## 5566468, Annexin, Aedes aegypti [Q17A52]

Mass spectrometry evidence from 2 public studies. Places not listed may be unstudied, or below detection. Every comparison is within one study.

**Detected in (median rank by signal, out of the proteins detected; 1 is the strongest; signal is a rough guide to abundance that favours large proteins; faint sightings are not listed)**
* Aag-2 cells  rank 460 of 1400 (1 study)
* Aag-2 cells (Aedes aegypti with Chikungunya virus)  rank 440 of 1300 (1 study)
* testis (Aedes aegypti with Wolbachia pipientis)  rank 1100 of 2400 (1 study)